# Sult2a1, Sulfotransferase 2A1 in Mus musculus [P52843]

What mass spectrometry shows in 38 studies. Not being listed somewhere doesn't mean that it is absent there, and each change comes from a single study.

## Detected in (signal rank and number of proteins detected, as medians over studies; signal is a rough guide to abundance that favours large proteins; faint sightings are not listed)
  liver — no. 850 of 4800 (35 studies, middle half 590 to 1400)

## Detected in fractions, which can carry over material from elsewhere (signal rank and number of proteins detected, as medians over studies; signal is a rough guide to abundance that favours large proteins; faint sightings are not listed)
  liver, cytoplasm — no. 390 of 6600 (1 study)
  liver, nuclear extract — no. 580 of 6500 (1 study)

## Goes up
  liver of mice; liver-specific Lonp1 knockout vs wild type: quantified only in Lonp1 knockout (n=3)

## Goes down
  liver of mice; HPRT1 DsiRNA lipid nanoparticles vs no lipid nanoparticles, wild type: 5.5x (n=3)
  livers of adult female mice after 24 h fasting; hepatocyte Tsc1 knockout with RagA GTP vs wild type: 2.6x (n=4)
  liver of mice; advanced NASH (fibrotic) vs normal: 2.6x (n=8)

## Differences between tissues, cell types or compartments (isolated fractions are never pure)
  Mus musculus nuclear extract; kidney vs liver, ZT4: quantified only in Liver ZT4 (n=3)
  Mus musculus nuclear extract; kidney vs liver, ZT7: quantified only in Liver ZT7 (n=3)
  Mus musculus nuclear extract; lung vs liver, ZT7: quantified only in Liver ZT7 (n=3)